vps-22, Vacuolar-sorting protein SNF8 in Caenorhabditis elegans

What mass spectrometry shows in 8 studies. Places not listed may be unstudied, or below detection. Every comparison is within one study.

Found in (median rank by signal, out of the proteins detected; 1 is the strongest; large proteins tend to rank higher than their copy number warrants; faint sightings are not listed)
- whole body | no. 2100 of 5100 (3 studies, 1300 to 3000)
- whole organism | no. 2700 of 5200 (2 studies, 2100 to 3400)
- young adult | no. 2900 of 4900 (1 study)

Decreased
- 200 µg/mL silica nanoparticles vs water mock control — whole 4-day-old adult Caenorhabditis elegans EG1285 unc-47p::GFP GABAergic reporter worms — 1.6x (n=6)

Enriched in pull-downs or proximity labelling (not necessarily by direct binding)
- Hsp16.2 pull-down vs pre-immune serum control, at 20 °C — antiserum co-immunoprecipitations from lysate of mixed-stage Caenorhabditis elegans worms — 2.6x (n=3)